**Caenorhabditis elegans SRP54 Signal recognition particle 54 kDa protein**

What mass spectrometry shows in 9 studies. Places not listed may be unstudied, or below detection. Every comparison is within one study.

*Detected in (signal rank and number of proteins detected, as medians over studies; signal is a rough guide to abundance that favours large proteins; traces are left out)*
  young adult [#610 of 4900 (3 studies, 330 to 850)]
  whole organism [#1200 of 3800 (2 studies, 1100 to 1300)]
  whole body [#1500 of 4900 (2 studies, 1300 to 1600)]
  adult worm [#1100 of 2100 (1 study)]

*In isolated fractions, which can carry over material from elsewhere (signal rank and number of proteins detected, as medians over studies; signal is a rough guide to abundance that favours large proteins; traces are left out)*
  whole-animal lysate, soluble fraction [#1000 of 4000 (1 study)]

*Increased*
  added Sip1 vs no added chaperone, in insoluble fraction of lysate from non-synchronized hsp-17 deletion Caenorhabditis elegans heated at 37 °C: 2.7x (n=4)

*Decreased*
  adult day 10 vs adult day 1, in single whole adult Caenorhabditis elegans worms: 2.1x (n=10)
  adult day 10 vs adult day 5, in single whole adult Caenorhabditis elegans worms: 1.6x (n=10)
  added Sip1 vs no added chaperone, in soluble fraction of lysate from non-synchronized hsp-17 deletion Caenorhabditis elegans heated at 37 °C: 1.6x (n=4)
  day 5 vs day 1 of adulthood, wild type, in whole adult C. elegans worms: 1.9x (n=4)
  day 15 vs day 1 of adulthood, wild type, in whole adult C. elegans worms: 1.6x (n=4)